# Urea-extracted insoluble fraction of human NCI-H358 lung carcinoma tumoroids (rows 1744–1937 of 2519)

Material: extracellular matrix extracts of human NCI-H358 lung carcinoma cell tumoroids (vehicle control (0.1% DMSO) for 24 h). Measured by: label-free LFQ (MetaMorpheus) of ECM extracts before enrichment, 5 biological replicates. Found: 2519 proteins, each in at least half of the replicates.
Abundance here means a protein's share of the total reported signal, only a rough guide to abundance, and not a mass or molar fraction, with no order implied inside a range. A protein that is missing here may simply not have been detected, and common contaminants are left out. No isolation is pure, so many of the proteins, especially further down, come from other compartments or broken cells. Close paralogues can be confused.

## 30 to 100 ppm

| symbol | protein id | annotated in |
| --- | --- | --- |
| ABCB6 | Q9NP58 | cell membrane and mitochondrion |
| ACADM | P11310 | mitochondrion |
| ACOT13 | Q9NPJ3 | cytoplasm and cytosol |
| ACTA1 | P68133 | cytoplasm and cytoskeleton |
| ADSS2 | P30520 | cytoplasm and mitochondrion |
| AK1 | P00568 | cytoplasm |
| AKR7A2 | O43488 | mitochondrion and Golgi |
| ALDH4A1 | P30038 | mitochondrion |
| ALDH6A1 | Q02252 | mitochondrion |
| ANXA2P2 | A6NMY6 | secreted and extracellular space |
| ARHGAP1 | Q07960 | cytoplasm |
| ARPC1A | Q92747 | cytoplasm and cytoskeleton |
| ATP6V1B2 | P21281 | apical cell membrane and melanosome |
| AVL9 | Q8NBF6 | recycling endosome and membrane |
| BCL2L13 | Q9BXK5 | mitochondrion and nucleus |
| BID | P55957 | cytoplasm and mitochondrion |
| BTF3L4 | Q96K17 |  |
| BYSL | Q13895 | cytoplasm and nucleus |
| CAPZA2 | P47755 |  |
| CDK5RAP3 | Q96JB5 | endoplasmic reticulum and cytoplasm |
| CFL2 | Q9Y281 | nucleus and cytoplasm |
| CHMP7 | Q8WUX9 | cytoplasm and nucleus |
| CIB1 | Q99828 | membrane and cell membrane |
| CLPB | Q9H078 | mitochondrion |
| CLPX | O76031 | mitochondrion |
| CNN3 | Q15417 |  |
| COA1 | Q9GZY4 | mitochondrion |
| CORO1A | P31146 | cytoplasm and cytoskeleton |
| COTL1 | Q14019 | cytoplasm and cytoskeleton |
| CPSF1 | Q10570 | nucleus and nucleoplasm |
| CPSF6 | Q16630 | nucleus and nucleoplasm |
| CRYBG1 | Q9Y4K1 |  |
| CSNK2B | P67870 | nucleus |
| CSTF1 | Q05048 | nucleus |
| CTNNBL1 | Q8WYA6 | nucleus and cytoplasm |
| CUL3 | Q13618 | nucleus and Golgi |
| CUX1 | Q13948 | Golgi |
| DBNL | Q9UJU6 | cytoplasm and cytoskeleton |
| DDX54 | Q8TDD1 | nucleus and nucleolus |
| DHODH | Q02127 | mitochondrion |
| DHX30 | Q7L2E3 | cytoplasm and mitochondrion |
| DNAAF5 | Q86Y56 | cytoplasm and dynein axonemal particle |
| DNAJB6 | O75190 | cytoplasm and perinuclear region |
| DNPEP | Q9ULA0 | cytoplasm |
| DYNLL1 | P63167 | cytoplasm and cytoskeleton |
| EEF1E1 | O43324 | cytoplasm and cytosol |
| EI24 | O14681 | nucleus and cytoplasm |
| EIF2A | Q9BY44 |  |
| EIF2B4 | Q9UI10 | cytoplasm and cytosol |
| EIF3G | O75821 | cytoplasm and nucleus |
| EIF3K | Q9UBQ5 | nucleus and cytoplasm |
| EIF5B | O60841 | cytoplasm |
| EMC4 | Q5J8M3 | endoplasmic reticulum |
| EMC6 | Q9BV81 | endoplasmic reticulum |
| EPN2 | O95208 | cytoplasm and cytoplasmic vesicle |
| ESYT2 | A0FGR8 | cell membrane and endoplasmic reticulum |
| GAK | O14976 | cytoplasm and perinuclear region |
| GALK1 | P51570 |  |
| GDI1 | P31150 | cytoplasm and Golgi |
| GLRX3 | O76003 | cytoplasm and cytosol |
| GNA11 | P29992 | cell membrane and cytoplasm |
| GNA13 | Q14344 | cell membrane and melanosome |
| GOLGA2 | Q08379 | Golgi and endoplasmic reticulum |
| GOLGA3 | Q08378 | cytoplasm and Golgi |
| GOLGB1 | Q14789 | Golgi |
| GPR89A | B7ZAQ6 | Golgi |
| GPX8 | Q8TED1 | membrane |
| H2AX | P16104 | nucleus and chromosome |
| HDAC6 | Q9UBN7 | cytoplasm and cytoskeleton |
| HGH1 | Q9BTY7 |  |
| HMGA2 | P52926 | nucleus |
| HMGN2 | P05204 | nucleus and cytoplasm |
| HNRNPCL2 | B2RXH8 | nucleus |
| HPRT1 | P00492 | cytoplasm |
| IDH2 | P48735 | mitochondrion |
| IDH3B | O43837 | mitochondrion |
| IL1RAP | Q9NPH3 | cell membrane and secreted |
| INTS1 | Q8N201 | nucleus |
| KIAA2013 | Q8IYS2 | membrane |
| KPNA6 | O60684 |  |
| L2HGDH | Q9H9P8 | mitochondrion |
| LLGL2 | Q6P1M3 | cytoplasm |
| LNPK | Q9C0E8 | endoplasmic reticulum |
| LOXL2 | Q9Y4K0 | secreted and extracellular space |
| LRATD2 | Q96KN1 |  |
| LRRC40 | Q9H9A6 |  |
| LRRFIP1 | Q32MZ4 | nucleus and cytoplasm |
| LYN | P07948 | cell membrane and nucleus |
| MAGOH | P61326 | nucleus and cytoplasm |
| MAPK3 | P27361 | cytoplasm and nucleus |
| MARCKS | P29966 | cell membrane and cytoplasm |
| MAT2A | P31153 |  |
| MECP2 | P51608 | nucleus |
| MFAP1 | P55081 | nucleus |
| MICAL2 | O94851 | nucleus and cytoplasm |
| MPRIP | Q6WCQ1 | cytoplasm and cytoskeleton |
| MRPL34 | Q9BQ48 | mitochondrion |
| MRPL46 | Q9H2W6 | mitochondrion |
| MRPS17 | Q9Y2R5 | mitochondrion |
| MRPS22 | P82650 | mitochondrion |
| MTA2 | O94776 | nucleus |
| MX2 | P20592 | cytoplasm and nucleus |
| MYH3 | P11055 | cytoplasm and myofibril |
| NAP1L4 | Q99733 | nucleus and cytoplasm |
| NEDD8 | Q15843 | nucleus |
| NELFA | Q9H3P2 | nucleus |
| NHERF2 | Q15599 | endomembrane system and nucleus |
| NLE1 | Q9NVX2 | nucleus and nucleolus |
| NME2P1 | O60361 |  |
| NOL10 | Q9BSC4 | nucleus and nucleolus |
| NOP16 | Q9Y3C1 | nucleus and nucleolus |
| NOP9 | Q86U38 |  |
| NPLOC4 | Q8TAT6 | cytoplasm and cytosol |
| NPTN | Q9Y639 | cell membrane and postsynaptic density |
| NRAS | P01111 | cell membrane and Golgi |
| NUBPL | Q8TB37 | mitochondrion |
| NUP107 | P57740 | nucleus and nuclear pore complex |
| OSBP | P22059 | cytoplasm and cytosol |
| PAG1 | Q9NWQ8 | cell membrane |
| PCNT | O95613 | cytoplasm and cytoskeleton |
| PEF1 | Q9UBV8 | cytoplasm and endoplasmic reticulum |
| PITPNB | P48739 | Golgi and endoplasmic reticulum |
| PLS1 | Q14651 | cytoplasm and cell projection |
| PNP | P00491 | cytoplasm |
| PPHLN1 | Q8NEY8 | nucleus and cytoplasm |
| PPME1 | Q9Y570 |  |
| PPP1R7 | Q15435 | nucleus |
| PPP2R5D | Q14738 | cytoplasm and nucleus |
| PRDX4 | Q13162 | cytoplasm and endoplasmic reticulum |
| PREB | Q9HCU5 | endoplasmic reticulum and nucleus |
| PRRC1 | Q96M27 | Golgi and cytoplasm |
| PSMB5 | P28074 | cytoplasm and nucleus |
| PSMD4 | P55036 |  |
| PTPA | Q15257 | cytoplasm and nucleus |
| PTPN23 | Q9H3S7 | nucleus and cytoplasm |
| QPCTL | Q9NXS2 | Golgi |
| RAB35 | Q15286 | cell membrane and membrane |
| RALA | P11233 | cell membrane and cleavage furrow |
| RBBP7 | Q16576 | nucleus |
| RBMS1 | P29558 | nucleus |
| RFT1 | Q96AA3 | endoplasmic reticulum |
| RHOA | P61586 | cell membrane and cytoplasm |
| RHOC | P08134 | cell membrane and cleavage furrow |
| RMDN2 | Q96LZ7 | membrane and cytoplasm |
| RNH1 | P13489 | cytoplasm and nucleus |
| RNPS1 | Q15287 | nucleus and cytoplasm |
| RPL3L | Q92901 |  |
| RSPRY1 | Q96DX4 | secreted |
| SAFB2 | Q14151 | cytoplasm and nucleus |
| SCO1 | O75880 | mitochondrion |
| SDC1 | P18827 | membrane and secreted |
| SDF4 | Q9BRK5 | Golgi and cytoplasm |
| SEC23B | Q15437 | cytoplasmic vesicle and copii-coated vesicle membrane |
| SELENOI | Q9C0D9 | endoplasmic reticulum |
| SHC1 | P29353 | cytoplasm and cell junction |
| SLC39A11 | Q8N1S5 | cell membrane and nucleus |
| SLC39A7 | Q92504 | endoplasmic reticulum and Golgi |
| SLC9A1 | P19634 | cell membrane and basolateral cell membrane |
| SLMAP | Q14BN4 | cell membrane and sarcolemma |
| SMN1 | Q16637 | nucleus and gem |
| SPTBN4 | Q9H254 | cytoplasm and cytoskeleton |
| SRPK1 | Q96SB4 | cytoplasm and nucleus |
| STXBP3 | O00186 | cytoplasm and cytosol |
| SUCLA2 | Q9P2R7 | mitochondrion |
| SUPT5H | O00267 | nucleus |
| SYMPK | Q92797 | cytoplasm and cytoskeleton |
| TAP2 | Q03519 | endoplasmic reticulum |
| TBC1D1 | Q86TI0 | nucleus |
| TBCD | Q9BTW9 | cell junction and tight junction |
| TCERG1 | O14776 | nucleus |
| THEM6 | Q8WUY1 | secreted |
| TIPRL | O75663 | cytoplasm |
| TM9SF3 | Q9HD45 | membrane |
| TMEM165 | Q9HC07 | Golgi |
| TMEM214 | Q6NUQ4 | endoplasmic reticulum |
| TMEM223 | A0PJW6 | mitochondrion |
| TRABD | Q9H4I3 |  |
| TRAPPC3 | O43617 | Golgi and endoplasmic reticulum |
| TRIM59 | Q8IWR1 | endoplasmic reticulum |
| TTC4 | O95801 | nucleus and nucleoplasm |
| UNC13D | Q70J99 | cytoplasm and membrane |
| UQCC2 | Q9BRT2 | mitochondrion |
| UTP6 | Q9NYH9 | nucleus and nucleolus |
| VBP1 | P61758 | cytoplasm and nucleus |
| VPS13C | Q709C8 | mitochondrion and lipid droplet |
| VPS26A | O75436 | cytoplasm and endosome membrane |
| VPS29 | Q9UBQ0 | cytoplasm and membrane |
| VTI1B | Q9UEU0 | early endosome membrane and late endosome membrane |
| WDR82 | Q6UXN9 | nucleus and chromosome |
| WFS1 | O76024 | endoplasmic reticulum and cytoplasmic vesicle |
| XAGE1A | Q9HD64 |  |
| YARS1 | P54577 | cytoplasm and nucleus |
| ZDHHC5 | Q9C0B5 | cell membrane and synapse |
| ZNF888 | P0CJ79 | nucleus |